PICC (Early endosome antigen) in Arabidopsis thaliana

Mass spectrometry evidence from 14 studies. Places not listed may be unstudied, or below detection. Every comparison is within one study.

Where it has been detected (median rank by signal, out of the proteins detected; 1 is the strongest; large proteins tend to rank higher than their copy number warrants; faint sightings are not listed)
• seedling — #770 of 3400 (6 studies, 120 to 2300)
• leaf trichomes — #550 of 940 (1 study)
• rosette — #950 of 1600 (1 study)
• root — #2600 of 4800 (1 study)
• mature pollen — #2500 of 3700 (1 study)
• shoot — #2500 of 3700 (1 study)
• seed — #4900 of 7800 (1 study)

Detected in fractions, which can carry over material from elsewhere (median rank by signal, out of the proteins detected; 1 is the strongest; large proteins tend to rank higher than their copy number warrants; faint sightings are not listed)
• cotyledon, soluble fraction — #330 of 1800 (1 study)

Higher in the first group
• seeds of Arabidopsis thaliana accession Col-0; imbibed (48 h) vs after-ripened seeds, monosomal fraction: 4.6x (n=3)
• seeds of Arabidopsis thaliana accession Col-0; imbibed (48 h) vs freshly harvested seeds, polysomal fraction: 11x (n=3)
• whole Arabidopsis thaliana plants; var1-1 mutant vs wild type, under cold stress at 12 °C: 2.6x (n=3)

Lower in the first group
• seeds of Arabidopsis thaliana accession Cvi-0 vs seeds of Arabidopsis thaliana accession Col-0; Cvi-0 vs Col-0, imbibed seeds, monosomal fraction: 3.5x (n=3)
• seeds of Arabidopsis thaliana accession Cvi-0 vs seeds of Arabidopsis thaliana accession Col-0; Cvi-0 vs Col-0, imbibed seeds, polysomal fraction: 9.2x (n=3)

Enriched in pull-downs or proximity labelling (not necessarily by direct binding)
• streptavidin pull-downs from roots of Arabidopsis thaliana seedlings fed biotin; CASP1-TurboID vs plasma membrane TurboID (SYP122): 38x (n=3)